== smtnl, Actin-binding vascular maintenance protein in Danio rerio ==

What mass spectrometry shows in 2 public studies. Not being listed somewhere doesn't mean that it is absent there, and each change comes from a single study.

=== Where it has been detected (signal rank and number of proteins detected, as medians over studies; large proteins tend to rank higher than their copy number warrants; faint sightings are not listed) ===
• PAC2 cells; #1600 of 6400 (1 study)
• ventricle; #2000 of 5000 (1 study)
• atrium; #2400 of 5300 (1 study)

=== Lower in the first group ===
• zebrafish PAC2 embryonic cell line cultured cells; day 28 (late stationary phase) vs day 4 (early exponential phase): 1.8-fold (n=3)